## Large ribosomal subunit protein bL12 (rplL) in Bacteroides thetaiotaomicron

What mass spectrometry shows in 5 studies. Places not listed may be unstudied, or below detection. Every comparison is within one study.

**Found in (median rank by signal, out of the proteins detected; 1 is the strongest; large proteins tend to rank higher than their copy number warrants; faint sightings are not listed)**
cultured cells: no. 10 of 1900 (4 studies, 2 to 27)
cultured cells (Bacteroides thetaiotaomicron with Agathobacter rectalis): no. 16 of 2000 (1 study)

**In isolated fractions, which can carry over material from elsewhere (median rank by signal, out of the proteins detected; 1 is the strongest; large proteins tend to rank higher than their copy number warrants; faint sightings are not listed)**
cultured cells, membranes: no. 110 of 3200 (1 study)

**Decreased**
rokA deletion in ppGpp0 background vs ppGpp0 alone, in whole cells of Bacteroides thetaiotaomicron VPI-5482: 2.1× (n=6)